**Fxyd4 – FXYD domain-containing ion transport regulator 4 in Mus musculus**

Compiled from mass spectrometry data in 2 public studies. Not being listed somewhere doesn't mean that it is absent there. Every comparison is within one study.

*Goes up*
C. rodentium-attached vs non-attached cells, wild-type infection at 6 dpi [EpCAM+ colonic epithelial cells sorted from distal colon of C57BL/6 mice]: 2-fold (n=3)
C. rodentium-attached vs non-attached cells, CRM12 infection at 6 dpi [EpCAM+ colonic epithelial cells sorted from distal colon of C57BL/6 mice]: 1.5-fold (n=3)

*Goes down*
wild-type C. rodentium-attached cells (6 dpi) vs uninfected [EpCAM+ colonic epithelial cells sorted from distal colon of C57BL/6 mice]: 3.9-fold (n=3)
CRM12 C. rodentium-attached cells (6 dpi) vs uninfected [EpCAM+ colonic epithelial cells sorted from distal colon of C57BL/6 mice]: 2.8-fold (n=3)
wild-type Citrobacter rodentium infection vs uninfected [intestinal epithelial cells isolated from the colon of mice]: 24-fold (n=2)